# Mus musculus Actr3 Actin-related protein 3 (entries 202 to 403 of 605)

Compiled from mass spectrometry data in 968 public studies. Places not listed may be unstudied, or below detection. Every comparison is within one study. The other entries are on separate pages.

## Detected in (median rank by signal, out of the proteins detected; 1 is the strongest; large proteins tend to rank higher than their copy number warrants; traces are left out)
- MH22a cells — rank 490 of 6300 (1 study)
- pulmonary artery smooth muscle cells — rank 300 of 2200 (1 study)
- spinal cord neural stem cells — rank 460 of 5400 (1 study)
- nucleus accumbens — rank 260 of 1700 (4 studies, 210 to 430)
- forepaw — rank 380 of 3500 (1 study)
- bone marrow myeloid cells — rank 110 of 300 (1 study)
- femur — rank 390 of 3700 (2 studies, 340 to 440)
- primary myoblasts — rank 460 of 5000 (2 studies, 380 to 530)
- blastocyst — rank 420 of 4200 (5 studies, 83 to 740)
- colon epithelial cells — rank 450 of 4700 (5 studies, 260 to 560)
- cerebellum — rank 390 of 3500 (12 studies, middle half 330 to 530)
- J774A.1 macrophages — rank 65 of 98 (1 study)
- forebrain — rank 450 of 4700 (2 studies, 260 to 630)
- middle cerebral artery — rank 220 of 1100 (1 study)
- LLC cells — rank 490 of 5500 (1 study)
- gonadal adipose tissue — rank 540 of 6400 (1 study)
- bronchoalveolar lavage fluid — rank 290 of 1900 (2 studies, 270 to 310)
- aortic arch — rank 300 of 1900 (2 studies, 240 to 360)
- B16-F10 cells — rank 580 of 7400 (1 study)
- small intestine epithelium — rank 440 of 4200 (2 studies, 330 to 550)
- CT26 cells — rank 310 of 2100 (1 study)
- full-grown oocytes — rank 380 of 3200 (2 studies, 290 to 470)
- right atrium — rank 500 of 5500 (2 studies, 410 to 590)
- small mesenteric artery — rank 220 of 1100 (1 study)
- retinal progenitor cells — rank 470 of 4700 (1 study)
- kidney — rank 480 of 4800 (28 studies, middle half 430 to 610)
- pancreatic islets — rank 530 of 5700 (6 studies, 180 to 550)
- germinal vesicle oocytes — rank 430 of 3800 (2 studies, 370 to 500)
- hippocampal CA pyramidal cell layer — rank 440 of 3800 (1 study)
- ventral tegmental area — rank 410 of 3200 (1 study)
- 2-cell embryo — rank 310 of 1800 (2 studies, 270 to 350)
- circle of Willis — rank 460 of 4000 (1 study)
- myeloid-derived suppressor cells — rank 140 of 340 (1 study)
- Th17 cells — rank 500 of 4600 (2 studies, 190 to 800)
- cortex — rank 370 of 2500 (5 studies, 220 to 600)
- subcutaneous adipose tissue — rank 580 of 6200 (2 studies, 560 to 600)
- hippocampal slice culture — rank 310 of 1800 (1 study)
- visceral adipose tissue — rank 590 of 6300 (2 studies, 390 to 780)
- dorsal root ganglion — rank 660 of 7900 (3 studies, 450 to 840)
- left atrium — rank 550 of 5300 (2 studies, 480 to 630)
- ear dermis — rank 340 of 2000 (1 study)
- cortical GFP-negative cells — rank 480 of 3900 (2 studies, 430 to 530)
- head — rank 580 of 5800 (1 study)
- Neuro-2a cells — rank 560 of 5200 (4 studies, 420 to 1200)
- lung endothelial cells — rank 230 of 900 (1 study)
- C2C12 myotubes — rank 480 of 3800 (3 studies, 420 to 860)
- cultured hippocampal neurons — rank 520 of 4400 (1 study)
- brain interstitial fluid — rank 180 of 510 (1 study)
- hematopoietic stem cells — rank 310 of 1500 (3 studies, 240 to 500)
- kidney tubules — rank 620 of 6100 (2 studies, 560 to 670)
- Y1 cells — rank 460 of 3400 (1 study)
- adipose tissue — rank 640 of 6500 (1 study)
- 1-cell embryo — rank 360 of 2000 (2 studies, 330 to 390)
- tear fluid — rank 290 of 1300 (2 studies, 280 to 300)
- brainstem — rank 570 of 5000 (2 studies, 430 to 710)
- type II pneumocytes — rank 330 of 1600 (1 study)
- skin — rank 420 of 2600 (4 studies, 210 to 590)
- back skin dermis — rank 350 of 1900 (1 study)
- 8-cell embryo — rank 360 of 1900 (4 studies, 300 to 710)
- MIN6 cells — rank 630 of 5600 (2 studies, 430 to 820)
- medial forebrain bundle — rank 320 of 1500 (1 study)
- embryonic stem cells — rank 590 of 5000 (25 studies, middle half 530 to 740)
- MEF cells — rank 600 of 5100 (1 study)
- neural stem cells — rank 500 of 3600 (4 studies, 280 to 510)
- suprachiasmatic nucleus — rank 330 of 1500 (1 study)
- embryo — rank 630 of 5400 (2 studies, 580 to 690)
- ventral mesencephalon — rank 330 of 1500 (1 study)
- submandibular gland — rank 550 of 3900 (1 study)
- pancreatic epithelial cells — rank 650 of 5400 (1 study)
- back skin — rank 530 of 3600 (1 study)
- RIL-175 cells — rank 390 of 1900 (1 study)
- skeletal muscle endothelial cells — rank 250 of 810 (1 study)
- late 2-cell embryo — rank 650 of 5200 (2 studies, 640 to 650)
- frontal cortex — rank 600 of 4200 (3 studies, 540 to 1000)
- 4-cell embryo — rank 380 of 1700 (4 studies, 300 to 600)
- liver — rank 620 of 4500 (94 studies, middle half 520 to 770)
- PMJ2-R cells — rank 180 of 370 (1 study)
- muscle satellite cells — rank 480 of 2700 (1 study)
- Purkinje cells — rank 480 of 2600 (1 study)
- granulosa cells — rank 530 of 3200 (1 study)
- reticulocytes — rank 420 of 2000 (1 study)
- metaphase II oocytes — rank 390 of 1600 (1 study)
- pancreatic beta cells — rank 500 of 2700 (2 studies, 470 to 540)
- late 1-cell embryo — rank 700 of 5200 (2 studies, 700 to 710)
- Pfa1 embryonic fibroblasts — rank 430 of 1900 (1 study)
- cornea (Mus musculus with Homo sapiens) — rank 280 of 830 (1 study)
- spinal cord — rank 560 of 3300 (6 studies, 430 to 780)
- cornea — rank 310 of 1000 (2 studies, 290 to 330)
- cardiac endothelial cells — rank 460 of 2100 (1 study)
- ileum (Mus musculus with Schistosoma mansoni) — rank 320 of 1100 (1 study)
- olfactory bulb — rank 600 of 3600 (3 studies, 180 to 640)
- tail tendon — rank 480 of 2300 (1 study)
- morula — rank 500 of 2400 (4 studies, 410 to 690)
- CGR8 cells — rank 790 of 6000 (1 study)
- testis — rank 760 of 5500 (8 studies, middle half 600 to 790)
- mini-oocytes — rank 790 of 6000 (1 study)
- pancreas — rank 710 of 4800 (4 studies, 660 to 810)
- mammary tumor cells — rank 540 of 2800 (2 studies, 230 to 860)
- inhibitory forebrain neurons — rank 640 of 3800 (1 study)
- prostate — rank 580 of 3100 (2 studies, 570 to 580)
- renal proximal tubule cells — rank 470 of 2000 (1 study)
- feces (microbial community with Mus musculus) — rank 290 of 750 (1 study)
- lens — rank 580 of 3100 (2 studies, 530 to 640)
- gastruloids — rank 750 of 5000 (1 study)
- periodontal ligament — rank 240 of 500 (1 study)
- MII oocytes — rank 770 of 5200 (3 studies, 280 to 800)
- cecal submucosal edema — rank 490 of 2100 (1 study)
- KPK cells — rank 660 of 3700 (1 study)
- forebrain excitatory neurons — rank 750 of 4700 (1 study)
- muscle stem cells — rank 840 of 5900 (2 studies, 580 to 1100)
- MPC3 cells — rank 560 of 2500 (1 study)
- hepatocytes — rank 810 of 5300 (4 studies, 630 to 1800)
- right ventricle — rank 780 of 4800 (4 studies, 660 to 1300)
- motor cortex — rank 520 of 2100 (1 study)
- EpH4 cells — rank 490 of 1800 (1 study)
- brown adipose tissue — rank 710 of 3800 (12 studies, middle half 630 to 770)
- neural retina — rank 920 of 6200 (2 studies, 630 to 1200)
- spermatogonia — rank 910 of 5900 (2 studies, 760 to 1100)
- colonic mucus — rank 470 of 1500 (1 study)
- neural progenitor cells — rank 600 of 2400 (3 studies, 290 to 700)
- lacrimal gland — rank 470 of 1500 (1 study)
- KP-1 cells — rank 750 of 3600 (1 study)
- heart left ventricle — rank 670 of 2900 (7 studies, 390 to 930)
- heart — rank 770 of 3700 (33 studies, middle half 660 to 950)
- lung tumor-derived cells — rank 540 of 1800 (1 study)
- retina — rank 710 of 3100 (15 studies, middle half 580 to 820)
- tendon — rank 700 of 3000 (2 studies, 440 to 960)
- NSC-34 cells — rank 1000 of 6300 (1 study)
- ascites — rank 500 of 1500 (2 studies)
- left ventricle — rank 900 of 4700 (6 studies, 620 to 1300)
- sperm — rank 850 of 4200 (3 studies, 750 to 950)
- heart endothelial cells — rank 380 of 820 (1 study)
- seminal vesicle — rank 310 of 560 (1 study)
- spermatocytes — rank 1100 of 7000 (1 study)
- lens fiber cells — rank 640 of 2300 (1 study)
- oocytes — rank 600 of 2000 (8 studies, middle half 500 to 750)
- heart infarct border zone — rank 750 of 2900 (1 study)
- kidney cortex — rank 620 of 1800 (1 study)
- soleus muscle — rank 970 of 4200 (7 studies, 540 to 1200)
- pluripotent stem cells — rank 1300 of 7000 (1 study)
- trachea — rank 560 of 1300 (1 study)
- tibialis anterior muscle — rank 700 of 2000 (3 studies, 660 to 1100)
- colon enterocytes — rank 620 of 1500 (1 study)
- cortical projection neurons — rank 610 of 1400 (1 study)
- triceps brachii muscle — rank 760 of 2000 (1 study)
- colon tuft cells — rank 490 of 830 (1 study)
- primary hepatocytes — rank 1200 of 4900 (2 studies, 550 to 1900)
- GT1-7 cells — rank 1100 of 3700 (1 study)
- gonadal white adipose tissue — rank 590 of 1000 (1 study)
- blood plasma — rank 650 of 1200 (4 studies, 550 to 840)
- skeletal muscle fibers — rank 760 of 1700 (2 studies, 610 to 910)
- colon crypt stem cells — rank 760 of 1600 (1 study)
- colon secretory progenitor cells — rank 640 of 1100 (1 study)
- colon absorptive progenitor cells — rank 780 of 1600 (1 study)
- muscle — rank 1100 of 3500 (1 study)
- round spermatids — rank 1500 of 6100 (2 studies, 1400 to 1700)
- quadriceps muscle — rank 1100 of 3100 (3 studies, 540 to 1600)
- cardiomyocytes — rank 860 of 1800 (3 studies, 700 to 940)
- skeletal muscle — rank 1200 of 3300 (15 studies, middle half 940 to 1200)
- cecal contents (microbial community with Mus musculus) — rank 870 of 1800 (1 study)
- flexor digitorum brevis muscle — rank 880 of 1700 (1 study)
- gastrocnemius muscle — rank 1200 of 3100 (6 studies, 950 to 1600)
- extensor digitorum longus muscle — rank 1400 of 3400 (2 studies, 990 to 1800)
- intestinal crypts — rank 1500 of 3800 (2 studies, 1300 to 1700)
- muscle-tendon junction — rank 1500 of 3400 (1 study)
- cerebrospinal fluid — rank 1300 of 2000 (2 studies, 1300 to 1400)
- rectus femoris muscle — rank 1800 of 2700 (1 study)
- hippocampal graft (Homo sapiens with Mus musculus) — rank 3800 of 7600 (1 study)

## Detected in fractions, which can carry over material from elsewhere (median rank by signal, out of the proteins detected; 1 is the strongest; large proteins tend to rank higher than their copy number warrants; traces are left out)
- T-cell blasts, T-cell immunological synaptosomes — rank 24 of 3300 (1 study)
- splenic dendritic cells, plasma membrane — rank 31 of 1400 (1 study)
- bone marrow neutrophils, neutrophil extracellular traps — rank 69 of 4600 (1 study)
- embryonic fibroblasts, chromatin gradient fraction 4 — rank 52 of 1900 (1 study)
- bone marrow neutrophils, neutrophil extracellular traps (Mus musculus with SFTS virus) — rank 86 of 4200 (1 study)
- T-cell blasts, exosomes — rank 78 of 3100 (1 study)
- bone marrow, cytoplasm — rank 120 of 7300 (1 study)
- cortical neuron neurites, neurites — rank 98 of 4500 (1 study)
- bone marrow-derived macrophages, culture medium — rank 54 of 1200 (1 study)
- MH-S cells, extracellular vesicles — rank 110 of 4300 (1 study)
- bone marrow-derived macrophages, extracellular vesicles — rank 48 of 830 (1 study)
- hippocampus, cytosol — rank 150 of 7800 (1 study)
- embryonic fibroblasts, chromatin gradient fraction 5 — rank 43 of 570 (1 study)
- TKE2 cells, extracellular vesicles — rank 68 of 1200 (1 study)
- brain microvessels, microvascular fragments — rank 210 of 9100 (1 study)
- gonadal white adipocytes, culture medium — rank 190 of 6900 (1 study)
- bone marrow c-Kit+ cells, culture medium — rank 80 of 1000 (1 study)
- SCLC cells, extracellular vesicles — rank 120 of 2300 (1 study)
- C2C12 cells, nucleus — rank 190 of 5800 (1 study)
- brain, synaptoneurosomes — rank 170 of 4300 (1 study)
- dermal microvascular endothelial cells, extracellular vesicles — rank 160 of 3300 (1 study)
- macrophages, ribosomes — rank 110 of 1400 (1 study)
- 4T1 cells, extracellular vesicles — rank 95 of 1100 (1 study)
- HCA1 hepatocellular carcinoma cells, extracellular vesicles — rank 68 of 560 (1 study)
- pancreatic cancer cell lines, culture medium — rank 75 of 650 (1 study)
- pancreatic cancer cells, culture medium — rank 160 of 2800 (1 study)
- lung, nuclear extract — rank 260 of 7400 (1 study)
- cerebral cortex, cytosol — rank 270 of 8200 (1 study)
- cortical neuron soma, soma — rank 230 of 5800 (1 study)
- 3T3-J2 fibroblasts, culture medium — rank 100 of 1100 (1 study)
- T cells, extracellular vesicles — rank 79 of 620 (1 study)
- cytotoxic T cells, culture medium — rank 100 of 1000 (1 study)
- hippocampus, soluble fraction — rank 120 of 1500 (1 study)
- cortical neurons, membranes — rank 140 of 1900 (1 study)